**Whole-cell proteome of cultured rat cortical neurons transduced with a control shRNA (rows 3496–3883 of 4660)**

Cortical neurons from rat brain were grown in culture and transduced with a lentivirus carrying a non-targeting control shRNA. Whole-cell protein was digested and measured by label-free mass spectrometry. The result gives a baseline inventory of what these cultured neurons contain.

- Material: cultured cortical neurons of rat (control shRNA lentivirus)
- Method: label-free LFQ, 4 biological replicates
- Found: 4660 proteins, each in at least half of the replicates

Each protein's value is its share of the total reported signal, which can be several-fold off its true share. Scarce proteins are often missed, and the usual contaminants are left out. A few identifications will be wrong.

| Gene name | Protein | Share (ppm) |
| --- | --- | --- |
| Mrps10 | Small ribosomal subunit protein uS10m | 12 |
| Gne | Bifunctional UDP-N-acetylglucosamine 2-epimerase/N-acetylmannosamine kinase | 12 |
| Coq8b | Atypical kinase COQ8B, mitochondrial | 12 |
| Braf | non-specific serine/threonine protein kinase | 12 |
| Gpaa1 | GPI-anchor transamidase component GPAA1 | 12 |
| Creb1 | Cyclic AMP-responsive element-binding protein 1 | 12 |
| Osbpl9 | Oxysterol-binding protein | 12 |
| Usp48 | Ubiquitin carboxyl-terminal hydrolase 48 | 12 |
| Brd3 | Bromodomain containing 3 | 12 |
| Itga6 | Integrin subunit alpha 6 | 12 |
| Acap2 | Arf-GAP with coiled-coil, ANK repeat and PH domain-containing protein 2 | 12 |
| Pdzd8 | PDZ domain-containing protein 8 | 12 |
| Ufsp2 | Ufm1-specific protease 2 | 12 |
| Pm20d2 | Xaa-Arg dipeptidase | 12 |
| Arsa | Arylsulfatase A | 12 |
| Hax1 | HCLS1-associated protein X-1 | 12 |
| Cfap20 | Cilia and flagella associated protein 20 | 12 |
| Kctd17 | Potassium channel tetramerization domain containing 17 | 12 |
| Osbpl6 | Oxysterol-binding protein | 12 |
| Acsl5 | Long-chain-fatty-acid--CoA ligase 5 | 12 |
| Ppif | Peptidyl-prolyl cis-trans isomerase F, mitochondrial | 12 |
| Cpeb3 | Cytoplasmic polyadenylation element binding protein 3 | 12 |
| Ranbp9 | RAN binding protein 9 | 12 |
| Sin3a | Paired amphipathic helix protein Sin3a | 12 |
| Dhps | Deoxyhypusine synthase | 12 |
| Smad2/Smad3 | Mothers against decapentaplegic homolog 2 | 12 |
| Spryd4 | SPRY domain-containing protein 4 | 12 |
| Nars2 | asparagine--tRNA ligase | 12 |
| Gnl3 | Guanine nucleotide-binding protein-like 3 | 12 |
| Armcx2 | Armadillo repeat containing, X-linked 2 | 12 |
| Ndufaf4 | NADH dehydrogenase [ubiquinone] 1 alpha subcomplex assembly factor 4 | 12 |
| Lims1 | LIM and senescent cell antigen-like-containing domain protein | 12 |
| Zeb2 | Zinc finger E-box-binding homeobox 2 | 12 |
| Akap17a | A-kinase anchoring protein 17A | 12 |
| Lamtor3 | Ragulator complex protein LAMTOR3 | 12 |
| Scpep1 | Retinoid-inducible serine carboxypeptidase | 12 |
| Camk1d | calcium/calmodulin-dependent protein kinase | 12 |
| Supt6h | Transcription elongation factor SPT6 | 12 |
| Bag3 |  | 12 |
| Map4k3 | Mitogen-activated protein kinase kinase kinase kinase 3 | 12 |
| Ublcp1 | Ubiquitin-like domain-containing CTD phosphatase 1 | 12 |
| Slc7a1 | High affinity cationic amino acid transporter 1 | 12 |
| Rmdn1 | Regulator of microtubule dynamics protein 1 | 12 |
| Ppat | Amidophosphoribosyltransferase | 12 |
| D2hgdh | D-2-hydroxyglutarate dehydrogenase, mitochondrial | 12 |
| Aamp | Angio-associated, migratory cell protein | 12 |
| Abca3 | Phospholipid-transporting ATPase ABCA3 | 12 |
| Pik3r4 | Phosphoinositide 3-kinase regulatory subunit 4 | 12 |
| Rhot2 | Mitochondrial Rho GTPase 2 | 12 |
| Mcm7 | DNA helicase | 12 |
| Rapgef4 |  | 12 |
| Rrp12 | Ribosomal RNA processing 12 | 12 |
| Rasa3 | Ras GTPase-activating protein 3 | 12 |
| Sgsm1 | Small G protein signaling modulator 1 | 12 |
| Gtf2f2 | General transcription factor IIF subunit 2 | 12 |
| Ipo11 |  | 12 |
| Celsr3 | Cadherin EGF LAG seven-pass G-type receptor 3 | 11 |
| Lbr | Delta(14)-sterol reductase LBR | 11 |
| Mrps15 | Small ribosomal subunit protein uS15m | 11 |
| Ttc19 | Tetratricopeptide repeat protein 19, mitochondrial | 11 |
| Nudt5 | ADP-sugar pyrophosphatase | 11 |
| Lamc1 | Laminin subunit gamma-1 | 11 |
| Acvr2a | Activin receptor type-2A | 11 |
| Map4k5 | Mitogen-activated protein kinase kinase kinase kinase | 11 |
| Poglut1 | Protein O-glucosyltransferase 1 | 11 |
| Man2c1 | Alpha-mannosidase 2C1 | 11 |
| Carmil1 | Capping protein regulator and myosin 1 linker 1 | 11 |
| Them4 | Acyl-coenzyme A thioesterase THEM4 | 11 |
| Psmb3 | Proteasome subunit beta type-3 | 11 |
| Ldb2 | LIM domain binding 2 | 11 |
| Castor2 | Cytosolic arginine sensor for mTORC1 subunit 2 | 11 |
| Iqsec2 | IQ motif and Sec7 domain ArfGEF 2 | 11 |
| Rraga/RragB | Ras-related GTP-binding protein A | 11 |
| Sat2 |  | 11 |
| Ralyl | RALY RNA binding protein-like | 11 |
| Pigk |  | 11 |
| Shank1 | SH3 and multiple ankyrin repeat domains protein 1 | 11 |
| Rsf1 | Remodeling and spacing factor 1 | 11 |
| Htatsf1 | 17S U2 SnRNP complex component HTATSF1 | 11 |
| Aftph | Aftiphilin | 11 |
| Nav3 | Neuron navigator 3 | 11 |
| Polb | DNA polymerase beta | 11 |
| Kiaa0319l | KIAA0319 like | 11 |
| Pikfyve | 1-phosphatidylinositol 3-phosphate 5-kinase | 11 |
| Lmo7 | LIM domain 7 | 11 |
| Fads1 | Acyl-CoA (8-3)-desaturase | 11 |
| Zmynd8 | Zinc finger, MYND-type containing 8 | 11 |
| Hdac1 | Histone deacetylase 1 | 11 |
| Far1 | Fatty acyl-CoA reductase 1 | 11 |
| Swap70 | Switching B-cell complex subunit SWAP70 | 11 |
| Magi3 | Membrane-associated guanylate kinase, WW and PDZ domain-containing protein 3 | 11 |
| Pnma8b | PNMA family member 8B | 11 |
| Rfk |  | 11 |
| Glb1 | Beta-galactosidase | 11 |
| Stam2 | Signal transducing adapter molecule 2 | 11 |
| Fbxo21 | F-box protein 21 | 11 |
| Smc2 | Structural maintenance of chromosomes protein | 11 |
| Raph1 | Ras association (RalGDS/AF-6) and pleckstrin homology domains 1 | 11 |
| Akap8l | A-kinase anchoring protein 8 like | 11 |
| Ctif | Cap binding complex dependent translation initiation factor | 11 |
| Eif4ebp1 | Eukaryotic translation initiation factor 4E-binding protein 1 | 11 |
| Ugdh | UDP-glucose 6-dehydrogenase | 11 |
| Ctcf | Transcriptional repressor CTCF | 11 |
| Slc25a46 | Mitochondrial outer membrane protein SLC25A46 | 11 |
| Mix23 | Protein MIX23 | 11 |
| Ubxn2b | UBX domain-containing protein 2B | 11 |
| Nck2 | Cytoplasmic protein | 11 |
| Vps25 | Vacuolar protein-sorting-associated protein 25 | 11 |
| Armh3 | Armadillo-like helical domain containing 3 | 11 |
| Rbfox1 | RNA binding protein fox-1 homolog | 11 |
| Ccdc90b | Coiled-coil domain-containing protein 90B, mitochondrial | 11 |
| Srsf6 | Serine/arginine-rich splicing factor 6 | 11 |
| Abcb8 | Mitochondrial potassium channel ATP-binding subunit | 11 |
| Thoc6 | THO complex subunit 6 homolog | 11 |
| Palm3 | Paralemmin 3 | 11 |
| Pou3f3 | POU domain, class 3, transcription factor 3 | 11 |
| Osbpl2 | Oxysterol-binding protein | 11 |
| Jpt2 | Jupiter microtubule associated homolog 2 | 11 |
| Mrpl23 | Large ribosomal subunit protein uL23m | 11 |
| Lrrfip1 | Leucine-rich repeat flightless-interacting protein 1 | 11 |
| Cdkl5 | Cyclin-dependent kinase-like 5 | 11 |
| Cap2 | Adenylyl cyclase-associated protein 2 | 11 |
| Rabif | Guanine nucleotide exchange factor MSS4 | 11 |
| Mrpl44 |  | 11 |
| Abhd4 | (Lyso)-N-acylphosphatidylethanolamine lipase | 11 |
| Mcam | Cell surface glycoprotein MUC18 | 11 |
| Adck1 | AarF domain-containing protein kinase 1 | 11 |
| Stx5 | Syntaxin-5 | 11 |
| Mrpl17 | Large ribosomal subunit protein bL17m | 11 |
| Fyttd1 | UAP56-interacting factor | 11 |
| Myl6b |  | 11 |
| Hacl1 | 2-hydroxyacyl-CoA lyase 1 | 11 |
| Rad21 |  | 11 |
| Retreg3 | Fam134c protein | 11 |
| Hmgn2 | Non-histone chromosomal protein HMG-17 | 11 |
| Herc2 | HECT-type E3 ubiquitin transferase | 11 |
| Agrn | Agrin | 11 |
| Kcnd3 | A-type voltage-gated potassium channel KCND3 | 11 |
| Acadm | Medium-chain specific acyl-CoA dehydrogenase, mitochondrial | 11 |
| Mcm6 | DNA helicase | 11 |
| Npc1 | NPC intracellular cholesterol transporter 1 | 11 |
| Acsf3 | Acyl-CoA synthetase family member 3 | 11 |
| Usp22 | Ubiquitin carboxyl-terminal hydrolase | 11 |
| Ptpra | Receptor-type tyrosine-protein phosphatase alpha | 11 |
| Rabgap1l | RAB GTPase activating protein 1-like | 11 |
| Scd2 | Stearoyl-CoA desaturase 2 | 11 |
| Disp2 | Protein dispatched homolog 2 | 11 |
| Ptk7 |  | 11 |
| Ift22 | Intraflagellar transport protein 22 homolog | 10 |
| Rbm6 | RNA binding motif protein 6 | 10 |
| Jmy | Junction mediating and regulatory protein, p53 cofactor | 10 |
| Snf8 | Vacuolar-sorting protein SNF8 | 10 |
| Sh3d21 | SH3 domain containing 21 | 10 |
| Hars2 | histidine--tRNA ligase | 10 |
| Mrps14 |  | 10 |
| Znrf2 | E3 ubiquitin-protein ligase ZNRF2 | 10 |
| Arnt2 | Aryl hydrocarbon receptor nuclear translocator 2 | 10 |
| Tax1bp1 | Tax1-binding protein 1 homolog | 10 |
| Msh6 | DNA mismatch repair protein | 10 |
| Cnot10 | CCR4-NOT transcription complex subunit 10 | 10 |
| Hspb1 | Heat shock protein beta-1 | 10 |
| Mrpl3 | Large ribosomal subunit protein uL3m | 10 |
| Scg5 | Neuroendocrine protein 7B2 | 10 |
| Yipf5 | Protein YIPF5 | 10 |
| Apba2 | Amyloid-beta A4 precursor protein-binding family A member 2 | 10 |
| Asap2 | ArfGAP with SH3 domain, ankyrin repeat and PH domain 2 | 10 |
| Atg9a | Autophagy-related protein 9A | 10 |
| Man2b1 | Alpha-mannosidase | 10 |
| Vom2r52l1 | LRRGT00165 | 10 |
| Pak6 | Non-specific serine/threonine protein kinase | 10 |
| Arhgap33 | Rho GTPase-activating protein 33 | 10 |
| Ids | Iduronate 2-sulfatase | 10 |
| Fam234b | Protein FAM234B | 10 |
| Cd59 | CD59 glycoprotein | 10 |
| Stn1 | CST complex subunit STN1 | 10 |
| Ints3 | Integrator complex subunit 3 | 10 |
| Igfbp5 | Insulin-like growth factor-binding protein 5 | 10 |
| Polr2e | DNA-directed RNA polymerases I, II, and III subunit RPABC1 | 10 |
| Vps8 | VPS8 subunit of CORVET complex | 10 |
| Pcif1 | Uncharacterized protein | 10 |
| Tor1a | Torsin-1A | 10 |
| Pik3c3 | Phosphatidylinositol 3-kinase catalytic subunit type 3 | 10 |
| Ube2h | Ubiquitin-conjugating enzyme E2 H | 10 |
| Chchd2 |  | 10 |
| Kyat1 | Kynurenine--oxoglutarate transaminase 1 | 10 |
| Limd2 | LIM domain-containing protein 2 | 10 |
| Ube2j1 | Ubiquitin-conjugating enzyme E2, J1 | 10 |
| Tbpl1 | TATA box-binding protein-like 1 | 10 |
| Aida | Axin interactor, dorsalization-associated protein | 10 |
| Hook1 | Hook microtubule-tethering protein 1 | 10 |
| Timm21 | Mitochondrial import inner membrane translocase subunit Tim21 | 10 |
| Cog2 | Conserved oligomeric Golgi complex subunit 2 | 10 |
| Nup214 | Nucleoporin 214 | 10 |
| Polr2j | RNA polymerase II subunit J | 10 |
| Pla2g15 | Lysosomal phospholipase A and acyltransferase | 10 |
| Ttc9c | Tetratricopeptide repeat protein 9C | 10 |
| Exosc5 | Exosome component 5 | 10 |
| Ndufaf2 | NADH:ubiquinone oxidoreductase complex assembly factor 2 | 10 |
| Lysmd1 | LysM and putative peptidoglycan-binding domain-containing protein 1 | 10 |
| Crbn | Protein cereblon | 9.9 |
| Psmg1 | Proteasome assembly chaperone 1 | 9.9 |
| Cdk17 | Cyclin-dependent kinase 17 | 9.9 |
| Bcl11b | BCL11 transcription factor B | 9.9 |
| Srxn1 | Sulfiredoxin-1 | 9.8 |
| Serpinb6 |  | 9.8 |
| Ppp1r12c | Protein phosphatase 1 regulatory subunit | 9.8 |
| Hdhd5 | Haloacid dehalogenase like hydrolase domain containing 5 | 9.8 |
| Rcn3 | Reticulocalbin-3 | 9.8 |
| Srp9 | Signal recognition particle 9 kDa protein | 9.8 |
| Sdc4 | Syndecan-4 | 9.8 |
| Ccdc91 | Coiled-coil domain-containing protein 91 | 9.8 |
| Usp8 | Ubiquitin carboxyl-terminal hydrolase | 9.8 |
| Alad | Delta-aminolevulinic acid dehydratase | 9.8 |
| Cntn2 | Contactin-2 | 9.8 |
| Btaf1 | B-TFIID TATA-box binding protein associated factor 1 | 9.8 |
| Pik3ca | Phosphatidylinositol 4,5-bisphosphate 3-kinase catalytic subunit alpha isoform | 9.8 |
| Dcc | Netrin receptor DCC | 9.8 |
| Otulin | ubiquitinyl hydrolase 1 | 9.8 |
| Lpl | Lipoprotein lipase | 9.8 |
| Tbc1d15 | TBC1 domain family, member 15 | 9.8 |
| Reps1 | RALBP1 associated Eps domain containing 1 | 9.8 |
| Tnr | Tenascin-R | 9.8 |
| Syap1 | Synapse-associated protein 1 | 9.8 |
| Sec24d | SEC24 homolog D, COPII coat complex component | 9.7 |
| Spire1 | Spire-type actin nucleation factor 1 | 9.7 |
| Klhdc4 | Kelch domain containing 4 | 9.7 |
| Paxbp1 | PAX3 and PAX7 binding protein 1 | 9.7 |
| Slc25a18 | Mitochondrial glutamate carrier 2 | 9.7 |
| Fibp | Fibp protein | 9.6 |
| Psmg2 | Proteasome assembly chaperone 2 | 9.6 |
| Sez6 | Seizure related 6 homolog | 9.6 |
| Pank4 | 4'-phosphopantetheine phosphatase | 9.6 |
| Scn3b | Sodium channel regulatory subunit beta-3 | 9.6 |
| Fgf12 | Fibroblast growth factor 12 | 9.6 |
| Chmp3 | Charged multivesicular body protein 3 | 9.6 |
| Cx3cl1 | Fractalkine | 9.6 |
| Tamm41 | Phosphatidate cytidylyltransferase, mitochondrial | 9.6 |
| Adgrb1 | Adhesion G protein-coupled receptor B1 | 9.5 |
| Sin3b |  | 9.5 |
| Usp19 | Ubiquitin carboxyl-terminal hydrolase 19 | 9.5 |
| Rap2c | Ras-related protein Rap-2 | 9.5 |
| Cmtr1 | Cap-specific mRNA (nucleoside-2'-O-)-methyltransferase 1 | 9.5 |
| Pcdha4 | Protocadherin alpha-4 | 9.5 |
| Pih1d1 | PIH1 domain-containing protein 1 | 9.5 |
| Trappc5 | Trafficking protein particle complex subunit 5 | 9.5 |
| Ddx50 | RNA helicase | 9.5 |
| Septin8 | Septin-8 | 9.5 |
| Sco1 |  | 9.5 |
| Ptprk | Protein-tyrosine-phosphatase | 9.5 |
| Mrpl48 | Mitochondrial ribosomal protein L48 | 9.5 |
| Dync2h1 | Cytoplasmic dynein 2 heavy chain 1 | 9.5 |
| Epha4 | Receptor protein-tyrosine kinase | 9.5 |
| Naa38 |  | 9.5 |
| Iba57 | Iron-sulfur cluster assembly factor IBA57, mitochondrial | 9.5 |
| Erbb4 | Receptor tyrosine-protein kinase erbB-4 | 9.5 |
| Rab30 | RAB30, member RAS onco family | 9.4 |
| Rbp1 | Retinol-binding protein 1 | 9.4 |
| Scaf4 | SR-related and CTD-associated factor 4 | 9.4 |
| Cntn5 | Contactin-5 | 9.4 |
| Spr | Sepiapterin reductase | 9.4 |
| Prxl2b | Prostamide/prostaglandin F synthase | 9.4 |
| Nxn | Nucleoredoxin | 9.4 |
| Hscb | Iron-sulfur cluster co-chaperone protein HscB | 9.4 |
| Chmp1a | Charged multivesicular body protein 1A | 9.4 |
| Lars2 | leucine--tRNA ligase | 9.4 |
| Rabac1 | Prenylated Rab acceptor protein 1 | 9.3 |
| Tmem181 | RGD1566403 protein | 9.3 |
| Dnaja4 | DnaJ (Hsp40) homolog, subfamily A, member 4 | 9.3 |
| Ppfia4 | Liprin-alpha-4 | 9.3 |
| Cpsf1 | Cleavage and polyadenylation specificity factor subunit 1 | 9.3 |
| Erap1 | Endoplasmic reticulum aminopeptidase 1 | 9.3 |
| Rbm22 | Pre-mRNA-splicing factor RBM22 | 9.3 |
| Zfyve1 | Zinc finger FYVE domain-containing protein 1 | 9.3 |
| Rnf25 | Ring finger protein 25 | 9.3 |
| Kctd3 | Potassium channel tetramerization domain containing 3 | 9.3 |
| Pcyt1b | Choline-phosphate cytidylyltransferase B | 9.3 |
| Appl2 | DCC-interacting protein 13-beta | 9.3 |
| Ptprg | Protein-tyrosine-phosphatase | 9.2 |
| Calcoco1 | Calcium-binding and coiled-coil domain-containing protein 1 | 9.2 |
| Hpca | Neuron-specific calcium-binding protein hippocalcin | 9.2 |
| Tspan14 | Tetraspanin | 9.2 |
| Tmem201 | Transmembrane protein 201 | 9.2 |
| Efr3b |  | 9.1 |
| Fer | Tyrosine-protein kinase Fer | 9.1 |
| Uqcc4 | Ubiquinol-cytochrome c reductase complex assembly factor 4 | 9.1 |
| Pip4p2 | Type 2 phosphatidylinositol 4,5-bisphosphate 4-phosphatase | 9.1 |
| Faap100 | FA core complex associated protein 100 | 9.1 |
| Zfr2 |  | 9.1 |
| Use1 | Vesicle transport protein USE1 | 9.1 |
| Cnot2 | CCR4-NOT transcription complex, subunit 2 | 9 |
| Tdg | G/T mismatch-specific thymine DNA glycosylase | 9 |
| Ubp1 | Upstream binding protein 1 | 9 |
| Nubp1 | Cytosolic Fe-S cluster assembly factor NUBP1 | 9 |
| Ei24 | Etoposide-induced protein 2.4 homolog | 9 |
| Plod3 | Multifunctional procollagen lysine hydroxylase and glycosyltransferase LH3 | 9 |
| Tcf25 | Transcription factor 25 | 9 |
| Phldb1 | Pleckstrin homology-like domain family B member 1 | 8.9 |
| Tomm20 | Mitochondrial import receptor subunit TOM20 homolog | 8.9 |
| Mrpl42 | Large ribosomal subunit protein mL42 | 8.9 |
| Tle5 | TLE family member 5 | 8.9 |
| Abcb7 | Iron-sulfur clusters transporter ABCB7, mitochondrial | 8.9 |
| Pecr | Peroxisomal trans-2-enoyl-CoA reductase | 8.9 |
| Anxa11 | Annexin | 8.9 |
| Grik3 | Glutamate receptor ionotropic, kainate 3 | 8.9 |
| Rint1 | RAD50-interacting protein 1 | 8.9 |
| Rsu1 | Ras suppressor protein 1 | 8.9 |
| Mrpl14 | Large ribosomal subunit protein uL14m | 8.9 |
| Rsl1d1 | Ribosomal L1 domain-containing protein 1 | 8.8 |
| Glrx2 | Glutaredoxin-2, mitochondrial | 8.8 |
| Stk38 | non-specific serine/threonine protein kinase | 8.8 |
| Tars3 | threonine--tRNA ligase | 8.7 |
| Cstf2t |  | 8.7 |
| Eif1ad | Probable RNA-binding protein EIF1AD | 8.7 |
| Meis2 | Meis homeobox 2 | 8.7 |
| Cog4 | Conserved oligomeric Golgi complex subunit 4 | 8.7 |
| Mrpl28 | Large ribosomal subunit protein bL28m | 8.7 |
| Cacna1e | Voltage-dependent R-type calcium channel subunit alpha-1E | 8.7 |
| Prpf40b | Pre-mRNA-processing factor 40 homolog B | 8.7 |
| Igfbp2 | Insulin-like growth factor-binding protein 2 | 8.7 |
| Vars2 | Valine--tRNA ligase, mitochondrial | 8.7 |
| Rwdd4 | RWD domain-containing protein 4 | 8.7 |
| Ttc9b | Tetratricopeptide repeat domain 9B | 8.7 |
| Rnaset2 | Ribonuclease T2 | 8.7 |
| Exd2 | Exonuclease 3'-5' domain-containing protein 2 | 8.6 |
| A0A0G2K6N8 |  | 8.6 |
| Cyth1 | Cytohesin-1 | 8.6 |
| Pdcl3 | Phosducin-like protein 3 | 8.6 |
| Prodh | Proline dehydrogenase | 8.6 |
| Tsc1 | Hamartin | 8.6 |
| Dhfr | Dihydrofolate reductase | 8.6 |
| Xrn1 | 5'-3' exoribonuclease 1 | 8.6 |
| Trafd1 | TRAF-type zinc finger domain-containing protein 1 | 8.6 |
| Grid1 | Glutamate receptor ionotropic, delta-1 | 8.6 |
| Ireb2 | Iron-responsive element-binding protein 2 | 8.6 |
| Fbxl15 | F-box/LRR-repeat protein 15 | 8.6 |
| Uap1l1 | UDP-N-acetylhexosamine pyrophosphorylase-like protein 1 | 8.5 |
| Mtmr3 | Phosphatidylinositol-3,5-bisphosphate 3-phosphatase MTMR3 | 8.5 |
| Celf3 | CUGBP Elav-like family member 3 | 8.5 |
| Naa20 | N-alpha-acetyltransferase 20 | 8.5 |
| Lmf2 | Lipase maturation factor 2 | 8.5 |
| Rasal2 | RAS protein activator like 2 | 8.5 |
| Mrpl27 | Mitochondrial ribosomal protein L27 | 8.5 |
| Nptx1 | Neuronal pentraxin-1 | 8.5 |
| Zc3h4 | Zinc finger CCCH-type containing 4 | 8.5 |
| Emb | Embigin | 8.5 |
| Ralgps1 | Ras-specific guanine nucleotide-releasing factor RalGPS1 | 8.4 |
| Ptpro | Protein-tyrosine-phosphatase | 8.4 |
| Nova1 | RNA-binding protein Nova-1 | 8.4 |
| Ppp1r12b | Protein phosphatase 1 regulatory subunit | 8.4 |
| Fig4 |  | 8.3 |
| Lpgat1 | Lysophosphatidylglycerol acyltransferase 1 | 8.3 |
| Nol3 | Nucleolar protein 3 | 8.3 |
| Naa30 | N-alpha-acetyltransferase 30 | 8.3 |
| Slc15a2 | Solute carrier family 15 member 2 | 8.3 |
| Mrpl2 | Large ribosomal subunit protein uL2m | 8.3 |
| Gan | Gigaxonin | 8.3 |
| Ahdc1 | AT hook, DNA binding motif, containing 1 | 8.3 |
| Acot13 | Acyl-CoA thioesterase 13 | 8.2 |
| Ccdc12 | Coiled-coil domain containing 12 | 8.2 |
| Suox | Sulfite oxidase, mitochondrial | 8.2 |
| Ndufaf5 | Arginine-hydroxylase NDUFAF5, mitochondrial | 8.2 |
| Spock2 | SPARC/osteonectin, cwcv and kazal like domains proteoglycan 2 | 8.2 |
| Tmem41b | Transmembrane protein 41B | 8.2 |
| Rnf114 | E3 ubiquitin-protein ligase RNF114 | 8.2 |
| Ccdc115 | Vacuolar ATPase assembly protein VMA22 | 8.2 |
| Usp46 | Ubiquitin carboxyl-terminal hydrolase 46 | 8.2 |
| Dlg5 | Disks large homolog 5 | 8.2 |
| Shc3 | SHC-transforming protein 3 | 8.1 |
| Tle3 | Transducin-like enhancer protein 3 | 8.1 |
| Cxxc1 | CXXC-type zinc finger protein 1 | 8.1 |
| Dhrs13 |  | 8.1 |
| Nap1l5 | Nucleosome assembly protein 1-like 5 | 8.1 |
| Mmaa | Metabolism of cobalamin associated A | 8.1 |
| Cept1 | Choline/ethanolaminephosphotransferase 1 | 8.1 |
| Ntrk3 | NT-3 growth factor receptor | 8.1 |
| Slc7a3 | Cationic amino acid transporter 3 | 8.1 |
| Gadd45gip1 | Large ribosomal subunit protein mL64 | 8.1 |
| Frrs1l | DOMON domain-containing protein FRRS1L | 8.1 |
| Mrpl19 | Large ribosomal subunit protein bL19m | 8.1 |
| Ankrd44 | Ankyrin repeat domain 44 | 8.1 |
| Jak1 | Tyrosine-protein kinase | 8 |
| Ppp1r18 | RGD1309543 protein | 8 |
| Cast | Calpastatin | 8 |
| Bcar1 | Breast cancer anti-estrogen resistance protein 1 | 8 |
| Ptpn5 | Tyrosine-protein phosphatase non-receptor type 5 | 8 |
| Pdk2 | [Pyruvate dehydrogenase (acetyl-transferring)] kinase isozyme 2, mitochondrial | 8 |
| Mcee | Methylmalonyl CoA epimerase | 8 |
| Lrsam1 | Leucine rich repeat and sterile alpha motif containing 1 | 8 |